== RHTO_01203 – Metacaspase CasA, Rhodotorula toruloides [M7XP63] ==

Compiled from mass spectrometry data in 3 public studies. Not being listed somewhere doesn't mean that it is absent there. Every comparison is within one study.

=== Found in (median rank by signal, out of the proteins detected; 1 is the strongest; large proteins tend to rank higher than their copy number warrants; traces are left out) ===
- cultured cells — rank 1500 of 2800 (3 studies, 1100 to 2000)

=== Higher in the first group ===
- xylose vs glucose as sole carbon source [Rhodotorula toruloides CBS 14 cells grown in batch bioreactor cultures under nitrogen limitation]: 1.6× (n=3)
- 120 h stationary phase vs 48 h exponential phase [Rhodotorula toruloides cells grown on xylose in batch bioreactors]: 1.7× (n=3)
- 168 h late stationary phase vs 48 h exponential phase [Rhodotorula toruloides cells grown on xylose in batch bioreactors]: 2.1× (n=3)